== SERPIN domain-containing protein (SERPIND1), Gallus gallus ==

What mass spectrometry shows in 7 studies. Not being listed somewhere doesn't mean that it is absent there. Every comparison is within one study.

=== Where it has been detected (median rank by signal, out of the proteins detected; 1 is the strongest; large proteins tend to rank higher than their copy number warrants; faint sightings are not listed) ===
blood plasma	#47 of 410 (2 studies, 35 to 59)
liver	#2000 of 5300 (1 study)
brain	#2600 of 6300 (1 study)
bursa of Fabricius (Gallus gallus with Reticuloendotheliosis virus)	#2500 of 5600 (1 study)

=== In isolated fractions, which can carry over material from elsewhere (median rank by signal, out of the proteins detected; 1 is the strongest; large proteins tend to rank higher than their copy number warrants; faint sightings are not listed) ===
egg yolk, extracellular vesicles	#80 of 490 (1 study)

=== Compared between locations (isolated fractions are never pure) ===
migrasomes (collagen) vs cell body — Gallus gallus embryo cells — 4.4-fold higher (n=3)
migrasomes (trypsin) vs cell body — Gallus gallus embryo cells — 3.4-fold higher (n=2)